T32M21_200 (AT5g04600/T32M21_200) in Arabidopsis thaliana

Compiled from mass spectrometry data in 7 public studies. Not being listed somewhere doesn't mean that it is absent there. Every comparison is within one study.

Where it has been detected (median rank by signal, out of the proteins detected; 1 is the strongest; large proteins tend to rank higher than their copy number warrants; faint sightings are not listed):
- mature pollen  rank 800 of 3700 (1 study)
- seedling  rank 3600 of 6800 (1 study)
- seed  rank 4600 of 7800 (1 study)

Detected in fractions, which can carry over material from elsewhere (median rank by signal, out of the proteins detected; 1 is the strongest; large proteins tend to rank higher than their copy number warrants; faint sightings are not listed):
- inflorescence, nuclei-enriched extract  rank 620 of 3200 (1 study)
- cell suspension culture, soluble fraction  rank 1300 of 6000 (1 study)

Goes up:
- seeds of Arabidopsis thaliana accession Col-0 | imbibed (48 h) vs after-ripened seeds, monosomal fraction | 5-fold (n=3)

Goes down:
- seeds of Arabidopsis thaliana accession Cvi-0 vs seeds of Arabidopsis thaliana accession Col-0 | Cvi-0 vs Col-0, imbibed seeds, monosomal fraction | 14-fold (n=3)
- seeds of Arabidopsis thaliana accession Cvi-0 vs seeds of Arabidopsis thaliana accession Col-0 | Cvi-0 vs Col-0, imbibed seeds, polysomal fraction | 3.3-fold (n=3)

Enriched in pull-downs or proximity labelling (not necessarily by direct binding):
- anti-GFP pull-downs from nuclear extracts of induced inflorescences of Arabidopsis thaliana pSPL:SPL-GFP pAP1:AP1-GR ap1 cal plants at 9 days after induction vs nuclear extracts of induced inflorescences of Arabidopsis thaliana pSPL:SPL-GFP pAP1:AP1-GR ap1 cal plants at 9 days after induction | SPL-GFP anti-GFP pull-down vs input | 13-fold (n=4)